putative proteasome subunit alpha type (TGGT1_239500), Toxoplasma gondii

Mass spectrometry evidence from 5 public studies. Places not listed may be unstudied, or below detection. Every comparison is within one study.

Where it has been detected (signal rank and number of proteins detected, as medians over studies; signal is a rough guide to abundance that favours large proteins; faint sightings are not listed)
• tachyzoites [no. 570 of 4400 (3 studies, 480 to 660)]
• cultured cells [no. 490 of 2600 (1 study)]

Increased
• Toxoplasma gondii infection vs uninfected, in cultured human cells: quantified only in infected (n=6)